Radixin (RDX), Chlorocebus sabaeus [A0A0D9S2M1]

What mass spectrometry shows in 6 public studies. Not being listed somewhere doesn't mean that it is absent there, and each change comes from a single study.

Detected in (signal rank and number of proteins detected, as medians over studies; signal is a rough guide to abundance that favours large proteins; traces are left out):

Vero E6 cells | #440 of 5100 (2 studies, 350 to 520)
Vero E6 cells (Chlorocebus sabaeus with Severe acute respiratory syndrome coronavirus 2) | #480 of 4300 (5 studies, 190 to 2200)
COS-7 cells | #1100 of 7900 (1 study)